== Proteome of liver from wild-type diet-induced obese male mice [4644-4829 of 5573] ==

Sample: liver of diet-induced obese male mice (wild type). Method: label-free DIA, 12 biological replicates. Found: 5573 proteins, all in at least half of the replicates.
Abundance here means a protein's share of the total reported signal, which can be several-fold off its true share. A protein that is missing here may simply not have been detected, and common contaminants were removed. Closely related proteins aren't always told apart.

4644. Cpeb4, Cytoplasmic polyadenylation element-binding protein 4; 6.6 ppm, found in 9 of 12
4645. Tsc1, Hamartin; 6.6 ppm, found in 11 of 12
4646. Emc9, ER membrane protein complex subunit 9; 6.6 ppm, found in 7 of 12
4647. Nup107, Nuclear pore complex protein Nup107; 6.6 ppm, found in 11 of 12
4648. Epg5, Ectopic P granules protein 5 homolog; 6.6 ppm, found in 9 of 12
4649. Mrtfb, Myocardin-related transcription factor B; 6.6 ppm
4650. Phaf1, Phagosome assembly factor 1; 6.6 ppm, found in 7 of 12
4651. Zdhhc17, Palmitoyltransferase ZDHHC17; 6.6 ppm, found in 9 of 12
4652. Tmem106b, Transmembrane protein 106B; 6.6 ppm, found in 9 of 12
4653. Rpa2, Replication protein A 32 kDa subunit; 6.6 ppm, found in 7 of 12
4654. Ehbp1l1, Isoform of Q99MS7, EH domain-binding protein 1-like protein 1; 6.6 ppm
4655. Wdr59, GATOR2 complex protein WDR59; 6.5 ppm, found in 6 of 12
4656. Dip2c, Isoform of E9PWR4, DMAP_binding domain-containing protein; 6.5 ppm, found in 9 of 12
4657. Stk24, Serine/threonine-protein kinase 24; 6.5 ppm, found in 11 of 12
4658. Yod1, Ubiquitin thioesterase OTU1; 6.5 ppm, found in 6 of 12
4659. Magi1, Isoform of Q6RHR9, Membrane-associated guanylate kinase, WW and PDZ domain-containing protein 1; 6.5 ppm, found in 7 of 12
4660. Trappc13, Trafficking protein particle complex subunit 13; 6.5 ppm, found in 9 of 12
4661. Il6st, Interleukin-6 receptor subunit beta; 6.5 ppm, found in 10 of 12
4662. Irf6, Interferon regulatory factor 6; 6.5 ppm, found in 8 of 12
4663. Slc23a1, Solute carrier family 23 member 1; 6.5 ppm, found in 9 of 12
4664. Trim33, E3 ubiquitin-protein ligase TRIM33; 6.5 ppm, found in 9 of 12
4665. Tax1bp1, Tax1-binding protein 1 homolog; 6.5 ppm, found in 11 of 12
4666. Tomm5, Mitochondrial import receptor subunit TOM5 homolog; 6.5 ppm, found in 8 of 12
4667. Tanc1, Protein TANC1; 6.5 ppm, found in 7 of 12
4668. Bltp2, Bridge-like lipid transfer protein family member 2; 6.4 ppm, found in 8 of 12
4669. Pcif1, mRNA (2'-O-methyladenosine-N(6)-)-methyltransferase; 6.4 ppm, found in 8 of 12
4670. Ubxn7, UBX domain-containing protein 7; 6.4 ppm, found in 10 of 12
4671. Phospho1, Phosphoethanolamine/phosphocholine phosphatase; 6.4 ppm, found in 7 of 12
4672. Bloc1s1, Biogenesis of lysosome-related organelles complex 1 subunit 1; 6.4 ppm, found in 8 of 12
4673. Lad1, Ladinin-1; 6.4 ppm, found in 8 of 12
4674. Ncf2, Neutrophil cytosol factor 2; 6.4 ppm, found in 7 of 12
4675. Ptprc, Receptor-type tyrosine-protein phosphatase C; 6.4 ppm, found in 8 of 12
4676. Lama4, Laminin subunit alpha-4; 6.4 ppm, found in 9 of 12
4677. Agpat4, 1-acyl-sn-glycerol-3-phosphate acyltransferase delta; 6.4 ppm, found in 6 of 12
4678. Herpud2, Homocysteine-responsive endoplasmic reticulum-resident ubiquitin-like domain member 2 protein; 6.4 ppm, found in 7 of 12
4679. Gm10639, Glutathione transferase; 6.4 ppm, found in 7 of 12
4680. Cyld, Ubiquitin carboxyl-terminal hydrolase CYLD; 6.4 ppm, found in 9 of 12
4681. Ptgfrn, Prostaglandin F2 receptor negative regulator; 6.4 ppm, found in 9 of 12
4682. Serhl, Serine hydrolase-like protein; 6.4 ppm, found in 10 of 12
4683. Nmnat1, Nicotinamide/nicotinic acid mononucleotide adenylyltransferase 1; 6.4 ppm, found in 9 of 12
4684. Nrp1, Neuropilin-1; 6.3 ppm, found in 10 of 12
4685. Atp9a, Probable phospholipid-transporting ATPase IIA; 6.3 ppm, found in 8 of 12
4686. Pcnt, Isoform of P48725, PACT_coil_coil domain-containing protein; 6.3 ppm, found in 10 of 12
4687. Srebf1, Sterol regulatory element-binding protein 1; 6.3 ppm, found in 8 of 12
4688. Urgcp, Up-regulator of cell proliferation; 6.3 ppm, found in 8 of 12
4689. Nt5c3b, 7-methylguanosine phosphate-specific 5'-nucleotidase; 6.3 ppm, found in 11 of 12
4690. Pqbp1, Polyglutamine-binding protein 1; 6.3 ppm, found in 6 of 12
4691. Anp32e, Acidic leucine-rich nuclear phosphoprotein 32 family member E; 6.3 ppm, found in 8 of 12
4692. Nat10, RNA cytidine acetyltransferase; 6.3 ppm, found in 8 of 12
4693. Ccser2, Serine-rich coiled-coil domain-containing protein 2; 6.3 ppm, found in 8 of 12
4694. Ston2, Stonin-2; 6.3 ppm, found in 8 of 12
4695. Sap30l, Histone deacetylase complex subunit SAP30L; 6.3 ppm, found in 9 of 12
4696. Strip1, Striatin-interacting protein 1; 6.3 ppm, found in 10 of 12
4697. Eif1ax, Eukaryotic translation initiation factor 1A, X-chromosomal; 6.3 ppm, found in 6 of 12
4698. Adrm1, Proteasomal ubiquitin receptor ADRM1; 6.3 ppm, found in 9 of 12
4699. Adissp, Adipose-secreted signaling protein; 6.2 ppm, found in 10 of 12
4700. Pex12, Peroxisome assembly protein 12; 6.2 ppm, found in 6 of 12
4701. Arhgef5, Rho guanine nucleotide exchange factor 5; 6.2 ppm, found in 11 of 12
4702. Tmem205, Transmembrane protein 205; 6.2 ppm, found in 10 of 12
4703. Uba3, NEDD8-activating enzyme E1 catalytic subunit; 6.2 ppm, found in 6 of 12
4704. Rnf214, RING finger protein 214; 6.2 ppm
4705. Ehbp1, EH domain-binding protein 1; 6.2 ppm, found in 11 of 12
4706. Tle3, Transducin-like enhancer protein 3; 6.2 ppm, found in 9 of 12
4707. Ints10, Integrator complex subunit 10; 6.2 ppm, found in 7 of 12
4708. Rtl1, Retrotransposon-like protein 1; 6.2 ppm, found in 6 of 12
4709. Mfsd10, Major facilitator superfamily domain-containing protein 10; 6.2 ppm, found in 9 of 12
4710. Dpy30, Protein dpy-30 homolog; 6.2 ppm, found in 11 of 12
4711. Nf1, Neurofibromin; 6.1 ppm, found in 10 of 12
4712. Pgs1, CDP-diacylglycerol--glycerol-3-phosphate 3-phosphatidyltransferase, mitochondrial; 6.1 ppm, found in 7 of 12
4713. Grin2b, Glutamate receptor ionotropic, NMDA 2B; 6.1 ppm, found in 6 of 12
4714. Mgst3, Glutathione S-transferase 3, mitochondrial; 6.1 ppm, found in 9 of 12
4715. Tamm41, Phosphatidate cytidylyltransferase, mitochondrial; 6.1 ppm, found in 7 of 12
4716. Adar, Double-stranded RNA-specific adenosine deaminase; 6.1 ppm, found in 9 of 12
4717. Dhx16, RNA helicase; 6.1 ppm, found in 9 of 12
4718. Tfip11, Tuftelin-interacting protein 11; 6.1 ppm, found in 8 of 12
4719. Rcn2, Reticulocalbin-2; 6.1 ppm, found in 11 of 12
4720. Tmem68, DGAT1/2-independent enzyme synthesizing storage lipids; 6.1 ppm, found in 8 of 12
4721. Lrch1, Leucine-rich repeat and calponin homology domain-containing protein 1; 6.1 ppm, found in 7 of 12
4722. Trappc10, Trafficking protein particle complex subunit 10; 6.1 ppm, found in 8 of 12
4723. Mb21d2, Nucleotidyltransferase MB21D2; 6.1 ppm, found in 7 of 12
4724. Fhl3, Four and a half LIM domains protein 3; 6.1 ppm, found in 9 of 12
4725. Atp2b4, Isoform of Q6Q477, Calcium-transporting ATPase; 6.1 ppm, found in 6 of 12
4726. Lnpk, Endoplasmic reticulum junction formation protein lunapark; 6.1 ppm, found in 9 of 12
4727. Virma, Protein virilizer homolog; 6 ppm, found in 11 of 12
4728. Atp6v1d, V-type proton ATPase subunit D; 6 ppm, found in 6 of 12
4729. Nup188, Nucleoporin NUP188; 6 ppm, found in 9 of 12
4730. Trmt11, tRNA (guanine(10)-N(2))-methyltransferase TRMT11; 6 ppm, found in 8 of 12
4731. Phf2, Lysine-specific demethylase PHF2; 6 ppm, found in 6 of 12
4732. Rpf2, Ribosome production factor 2 homolog; 6 ppm, found in 9 of 12
4733. Vps35l, VPS35 endosomal protein-sorting factor-like; 6 ppm, found in 9 of 12
4734. Ppp1r13b, Apoptosis-stimulating of p53 protein 1; 6 ppm, found in 9 of 12
4735. Nup37, Nucleoporin Nup37; 6 ppm, found in 10 of 12
4736. Adck5, Uncharacterized aarF domain-containing protein kinase 5; 6 ppm, found in 6 of 12
4737. Map3k4, Mitogen-activated protein kinase kinase kinase 4; 6 ppm, found in 6 of 12
4738. Tyk2, Non-receptor tyrosine-protein kinase TYK2; 6 ppm, found in 9 of 12
4739. Rps6kb2, Ribosomal protein S6 kinase beta-2; 6 ppm, found in 7 of 12
4740. Dpy19l1, Protein C-mannosyl-transferase DPY19L1; 6 ppm, found in 9 of 12
4741. Nap1l1, Nucleosome assembly protein 1-like 1; 6 ppm, found in 9 of 12
4742. Glrx2, Glutaredoxin-2, mitochondrial; 6 ppm, found in 7 of 12
4743. Tapbpl, Tapasin-related protein; 6 ppm, found in 6 of 12
4744. Zmynd8, Isoform of A2A484, Zinc finger, MYND-type-containing 8; 5.9 ppm, found in 8 of 12
4745. Unc45a, Protein unc-45 homolog A; 5.9 ppm, found in 9 of 12
4746. Uvssa, UV-stimulated scaffold protein A; 5.9 ppm, found in 9 of 12
4747. Hycc1, Hyccin; 5.9 ppm, found in 6 of 12
4748. Ppara, Peroxisome proliferator-activated receptor alpha; 5.9 ppm, found in 9 of 12
4749. Brd3, Bromodomain-containing protein 3; 5.9 ppm, found in 10 of 12
4750. Rnf31, E3 ubiquitin-protein ligase RNF31; 5.9 ppm, found in 9 of 12
4751. Rasa1, RAS p21 protein activator 1; 5.9 ppm, found in 8 of 12
4752. Mb, Myoglobin; 5.9 ppm, found in 9 of 12
4753. Fyn, Tyrosine-protein kinase Fyn; 5.9 ppm, found in 10 of 12
4754. Art3, Ecto-ADP-ribosyltransferase 3; 5.9 ppm, found in 9 of 12
4755. Ppp4r2, Serine/threonine-protein phosphatase 4 regulatory subunit 2; 5.9 ppm, found in 11 of 12
4756. Ap4b1, AP-4 complex subunit beta-1; 5.9 ppm, found in 11 of 12
4757. Rab22a, Ras-related protein Rab-22A; 5.8 ppm, found in 7 of 12
4758. Fbn1, Fibrillin-1; 5.8 ppm, found in 11 of 12
4759. Tbce, Tubulin-specific chaperone E; 5.8 ppm, found in 7 of 12
4760. Ankrd44, Serine/threonine-protein phosphatase 6 regulatory ankyrin repeat subunit B; 5.8 ppm, found in 6 of 12
4761. Spg11, Spatacsin; 5.8 ppm, found in 8 of 12
4762. Ighv6-6, Ig-like domain-containing protein; 5.8 ppm, found in 8 of 12
4763. Myo19, Unconventional myosin-XIX; 5.8 ppm, found in 7 of 12
4764. Myh2, Myosin-2; 5.8 ppm, found in 9 of 12
4765. Sin3a, Paired amphipathic helix protein Sin3a; 5.8 ppm, found in 11 of 12
4766. Vamp4, Vesicle-associated membrane protein 4; 5.8 ppm, found in 9 of 12
4767. Pld4, 5'-3' exonuclease PLD4; 5.8 ppm, found in 7 of 12
4768. Myom2, Myomesin 2; 5.8 ppm, found in 6 of 12
4769. Tmsb15l, Isoform of A2AF31, Thymosin beta 15b-like; 5.8 ppm, found in 6 of 12
4770. Thoc6, THO complex subunit 6 homolog; 5.8 ppm, found in 9 of 12
4771. Vezf1, Vascular endothelial zinc finger 1; 5.8 ppm, found in 10 of 12
4772. Tpd52l1, Isoform of O54818, Tpd52l1 protein; 5.7 ppm
4773. Agpat5, 1-acyl-sn-glycerol-3-phosphate acyltransferase epsilon; 5.7 ppm, found in 7 of 12
4774. Isca1, Iron-sulfur cluster assembly 1 homolog, mitochondrial; 5.7 ppm, found in 11 of 12
4775. Chmp2b, Charged multivesicular body protein 2b; 5.7 ppm, found in 11 of 12
4776. Dnajc1, DnaJ homolog subfamily C member 1; 5.7 ppm, found in 9 of 12
4777. Kif2a, Isoform of P28740, Kinesin-like protein; 5.7 ppm, found in 8 of 12
4778. Gtf3c4, General transcription factor 3C polypeptide 4; 5.7 ppm, found in 7 of 12
4779. Tubgcp3, Gamma-tubulin complex component 3; 5.7 ppm, found in 7 of 12
4780. Skt, Sickle tail protein; 5.7 ppm, found in 7 of 12
4781. Nucb2, Nucleobindin-2; 5.7 ppm, found in 11 of 12
4782. Dffa, DNA fragmentation factor subunit alpha; 5.7 ppm, found in 7 of 12
4783. Ctr9, RNA polymerase-associated protein CTR9 homolog; 5.7 ppm, found in 6 of 12
4784. Arsk, Arylsulfatase K; 5.7 ppm, found in 6 of 12
4785. Mta3, Metastasis-associated protein MTA3; 5.7 ppm, found in 6 of 12
4786. Ube2j1, Ubiquitin-conjugating enzyme E2 J1; 5.7 ppm, found in 6 of 12
4787. Stx12, Syntaxin-12; 5.7 ppm, found in 10 of 12
4788. Ppp1r11, E3 ubiquitin-protein ligase PPP1R11; 5.6 ppm, found in 10 of 12
4789. Ebna1bp2, Probable rRNA-processing protein EBP2; 5.6 ppm, found in 7 of 12
4790. Pals1, Protein PALS1; 5.6 ppm, found in 9 of 12
4791. Dnajc16, DnaJ homolog subfamily C member 16; 5.6 ppm, found in 7 of 12
4792. Raf1, RAF proto-oncogene serine/threonine-protein kinase; 5.6 ppm, found in 9 of 12
4793. Vps39, Vam6/Vps39-like protein; 5.6 ppm, found in 8 of 12
4794. Bcr, Breakpoint cluster region protein; 5.6 ppm
4795. Oxr1, Oxidation resistance protein 1; 5.6 ppm, found in 11 of 12
4796. Plpp1, Phospholipid phosphatase 1; 5.6 ppm, found in 7 of 12
4797. Tmem176b, Transmembrane protein 176B; 5.6 ppm, found in 9 of 12
4798. Csrp2, Cysteine and glycine-rich protein 2; 5.6 ppm, found in 9 of 12
4799. Znf281, Zinc finger protein 281; 5.6 ppm, found in 8 of 12
4800. Sdc4, Syndecan-4; 5.6 ppm, found in 10 of 12
4801. Mtg1, Mitochondrial ribosome-associated GTPase 1; 5.6 ppm, found in 7 of 12
4802. Angel2, Protein angel homolog 2; 5.6 ppm, found in 9 of 12
4803. Scyl3, Protein-associating with the carboxyl-terminal domain of ezrin; 5.6 ppm, found in 9 of 12
4804. Igkv6-32, Ig-like domain-containing protein; 5.5 ppm, found in 6 of 12
4805. Mtmr2, Phosphatidylinositol-3,5-bisphosphate 3-phosphatase MTMR2; 5.5 ppm, found in 8 of 12
4806. Gpr89, Golgi pH regulator; 5.5 ppm, found in 8 of 12
4807. F8a1, 40-kDa huntingtin-associated protein; 5.5 ppm, found in 10 of 12
4808. Adipoq, Adiponectin; 5.5 ppm, found in 7 of 12
4809. Ngp, Neutrophilic granule protein; 5.5 ppm, found in 9 of 12
4810. Med12, Mediator of RNA polymerase II transcription subunit 12; 5.5 ppm, found in 8 of 12
4811. Ogfrl1, Opioid growth factor receptor-like protein 1; 5.5 ppm, found in 9 of 12
4812. Mst1, Hepatocyte growth factor-like protein; 5.5 ppm, found in 9 of 12
4813. Crocc, Rootletin; 5.5 ppm, found in 9 of 12
4814. Nhsl3, NHS-like protein 3; 5.5 ppm, found in 7 of 12
4815. Slc9a1, Sodium/hydrogen exchanger 1; 5.4 ppm, found in 8 of 12
4816. Mpp7, MAGUK p55 subfamily member 7; 5.4 ppm, found in 11 of 12
4817. Thada, tRNA (32-2'-O)-methyltransferase regulator THADA; 5.4 ppm, found in 9 of 12
4818. Vps52, Vacuolar protein sorting-associated protein 52 homolog; 5.4 ppm, found in 10 of 12
4819. Trim12c, Tripartite motif-containing 12C; 5.4 ppm, found in 9 of 12
4820. Plekha7, Pleckstrin homology domain-containing family A member 7; 5.4 ppm, found in 9 of 12
4821. Dcaf5, DDB1- and CUL4-associated factor 5; 5.4 ppm, found in 6 of 12
4822. Adprs, ADP-ribosylhydrolase ARH3; 5.4 ppm, found in 8 of 12
4823. Usp40, Ubiquitin carboxyl-terminal hydrolase 40; 5.4 ppm, found in 9 of 12
4824. Rnf2, E3 ubiquitin-protein ligase RING2; 5.4 ppm, found in 10 of 12
4825. Mthfd1l, Monofunctional C1-tetrahydrofolate synthase, mitochondrial; 5.4 ppm, found in 11 of 12
4826. Ipo9, Isoform of Q91YE6, Importin N-terminal domain-containing protein; 5.4 ppm, found in 9 of 12
4827. Lyrm7, Complex III assembly factor LYRM7; 5.4 ppm, found in 9 of 12
4828. S1pr1, Sphingosine 1-phosphate receptor 1; 5.4 ppm, found in 7 of 12
4829. Hmgn1, Non-histone chromosomal protein HMG-14; 5.4 ppm, found in 9 of 12